Atox1 – Copper transport protein ATOX1 in Mesocricetus auratus

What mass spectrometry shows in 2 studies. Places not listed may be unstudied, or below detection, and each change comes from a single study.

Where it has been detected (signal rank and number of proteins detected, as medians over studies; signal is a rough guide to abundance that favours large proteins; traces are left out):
inferior colliculus: no. 1200 of 5000 (1 study)
BHK-21 cells: no. 1600 of 7000 (1 study)

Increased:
4 °C cold exposure vs 37 °C [hamster BHK-21 fibroblast cells]: 1.4× (n=4)